# sacB Levansucrase, Zymomonas mobilis

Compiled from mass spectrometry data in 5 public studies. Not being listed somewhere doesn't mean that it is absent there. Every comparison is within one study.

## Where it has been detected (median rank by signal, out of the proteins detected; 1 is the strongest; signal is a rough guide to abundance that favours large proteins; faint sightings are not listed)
- cultured cells — rank 750 of 1500 (5 studies, 290 to 1000)

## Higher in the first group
- cellobiose-adapted growth vs glucose growth, in cell pellets of Zymomonas mobilis ZM4 expressing Caulobacter crescentus glycosyl hydrolase GH3: 3.9-fold (n=3)
- sucrose-adapted growth vs glucose growth, in cell pellets of Zymomonas mobilis ZM4 expressing Caulobacter crescentus glycosyl hydrolase GH3: 16-fold (n=3)
- sucrose-adapted growth vs glucose growth, in extracellular fraction (culture supernatant) of Zymomonas mobilis ZM4 expressing Caulobacter crescentus glycosyl hydrolase GH3: 4.5-fold (n=3)
- 50% hydrolysate vs minimal medium, in Zymomonas mobilis ZM4 cultures grown anaerobically: 9.2-fold (n=3)

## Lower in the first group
- aerobic vs anaerobic growth, rich medium, growth phase, in Zymomonas mobilis ZM4 cells grown in rich medium with glucose: 5.8-fold (n=3)
- aerobic vs anaerobic growth, rich medium, stationary phase, in Zymomonas mobilis ZM4 cells grown in rich medium with glucose: 7.5-fold (n=3)
- minimal vs rich medium, anaerobic, stationary phase, in Zymomonas mobilis ZM4 cells grown in minimal medium with glucose vs Zymomonas mobilis ZM4 cells grown in rich medium with glucose: 2-fold (n=3)
- 6 h vs first sample during ammonium-limited shift to N2 fixation, in anaerobic minimal-medium cultures of Zymomonas mobilis ZM4 grown on glucose: 2.4-fold (n=3)
- 25% hydrolysate vs minimal medium, in Zymomonas mobilis ZM4 cultures grown anaerobically: 9.2-fold (n=3)
- 0.3 M ethanol vs untreated minimal medium, in Zymomonas mobilis ZM4 cultures grown anaerobically: 1.9-fold (n=3)
- 0.6 M ethanol vs untreated minimal medium, in Zymomonas mobilis ZM4 cultures grown anaerobically: 2.1-fold (n=3)
- 0.8 M ethanol vs untreated minimal medium, in Zymomonas mobilis ZM4 cultures grown anaerobically: 1.9-fold (n=3); this study has 2 more such comparisons